# Endogenous retrovirus group K member 6 Gag polyprotein (ERVK-6), Homo sapiens

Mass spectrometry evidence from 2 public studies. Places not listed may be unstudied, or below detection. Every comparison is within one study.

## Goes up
human MP41 uveal melanoma cells expressing Cas9 with a doxycycline-inducible CDS2 sgRNA | doxycycline-induced CDS2 knockout vs DMSO vehicle | 2.7-fold (n=3)

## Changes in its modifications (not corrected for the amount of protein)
K429 acetylation (Q7LDI9): human HAP1 cells | HDAC3 knockout with catalytically inactive HDAC3 vs wild type | 5.2-fold higher (n=3)
K464 acetylation (Q7LDI9): human HAP1 cells | HDAC3 knockout with catalytically inactive HDAC3 vs wild type | 6-fold higher (n=3)
K556 acetylation (Q7LDI9): human HAP1 cells | HDAC3 knockout with catalytically inactive HDAC3 vs wild type | 4.9-fold higher (n=3)
K564 acetylation (Q7LDI9): human HAP1 cells | HDAC3 knockout with catalytically inactive HDAC3 vs wild type | 1.6-fold higher (n=3)